ETFA (ETF domain-containing protein), Cavia porcellus

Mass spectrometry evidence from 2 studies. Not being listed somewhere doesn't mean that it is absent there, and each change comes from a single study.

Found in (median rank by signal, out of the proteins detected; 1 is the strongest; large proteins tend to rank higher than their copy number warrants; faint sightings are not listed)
  cochlea: rank 280 of 1300 (1 study)
  sclera: rank 1400 of 6100 (1 study)
  choroid: rank 1700 of 6700 (1 study)
  retina: rank 1800 of 6600 (1 study)